Title: Schizosaccharomyces pombe mcm6, DNA replication licensing factor mcm6

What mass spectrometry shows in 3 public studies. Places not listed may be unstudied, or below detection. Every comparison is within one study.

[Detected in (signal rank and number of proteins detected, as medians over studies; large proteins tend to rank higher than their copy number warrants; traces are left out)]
cultured cells; no. 1200 of 3000 (2 studies, 980 to 1400)

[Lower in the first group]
thiamine (3 h, slp1 repression) vs no thiamine (3 h) [fission yeast p41-nmt1:slp1 cells grown in EMM]: 4.5-fold (n=4)
thiamine (6 h, slp1 repression) vs 0 h [fission yeast p41-nmt1:slp1 cells grown in EMM]: 1.5-fold (n=4)